# Antithrombin-III (SERPINC1), Macaca mulatta [A0N066]

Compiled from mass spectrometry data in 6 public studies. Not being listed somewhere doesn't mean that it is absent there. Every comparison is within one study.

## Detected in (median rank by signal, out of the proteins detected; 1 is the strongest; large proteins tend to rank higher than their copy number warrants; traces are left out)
aqueous humor: #27 of 170 (1 study)
cerebrospinal fluid: #58 of 750 (1 study)
ovary: #170 of 4400 (1 study)
seminal plasma: #100 of 1600 (1 study)
aortic arch: #220 of 4800 (1 study)
uterus: #370 of 4800 (1 study)
femoral vein: #310 of 3300 (1 study)
femoral artery: #360 of 3500 (1 study)
carotid artery: #410 of 4500 (1 study)
lung: #490 of 6200 (1 study)
fallopian tube: #530 of 6400 (1 study)
thyroid gland: #500 of 5000 (1 study)
facial skin: #420 of 3400 (1 study)
pituitary gland: #710 of 7200 (1 study)
cecum: #710 of 6500 (1 study)
skin of back: #770 of 5300 (1 study)
adrenal gland: #1000 of 7100 (1 study)
kidney: #960 of 5900 (1 study)
heart: #1000 of 3300 (1 study)
liver: #1300 of 4900 (1 study)
thymus: #1500 of 6800 (1 study)
stomach: #1700 of 6600 (1 study)
ileocecum: #1600 of 5300 (1 study)
skeletal muscle: #1400 of 2000 (1 study)
pancreas: #2500 of 5300 (1 study)
duodenum: #2900 of 5900 (1 study)
hypothalamus: #4200 of 6100 (1 study)
spleen: #4300 of 6400 (1 study)

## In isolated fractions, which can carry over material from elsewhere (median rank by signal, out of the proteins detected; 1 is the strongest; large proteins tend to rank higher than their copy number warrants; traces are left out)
amniotic fluid, depleted of abundant proteins: #24 of 1300 (1 study)
blood plasma, depleted of abundant proteins: #24 of 300 (1 study)

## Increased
rejection ongoing vs surviving non-rejected graft, in aqueous humor of rhesus macaques with porcine corneal xenografts: 2.8× (n=5)

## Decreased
gestation day 110 vs day 85, in albumin-depleted amniotic fluid from pregnant rhesus macaques: 1.6× (n=7)
gestation day 135 vs day 85, in albumin-depleted amniotic fluid from pregnant rhesus macaques: 1.5× (n=7)